Danio rerio dcp1b – 5'-(N(7)-methylguanosine 5'-triphospho)-[mRNA] hydrolase [A0A8M9Q0R5]

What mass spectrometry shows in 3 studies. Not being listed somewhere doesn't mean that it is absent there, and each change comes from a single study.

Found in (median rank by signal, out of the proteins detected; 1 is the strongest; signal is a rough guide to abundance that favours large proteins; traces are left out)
- liver | #3500 of 5200 (1 study)
- PAC2 cells | #4200 of 6400 (1 study)
- larval trunk | #4700 of 6800 (1 study)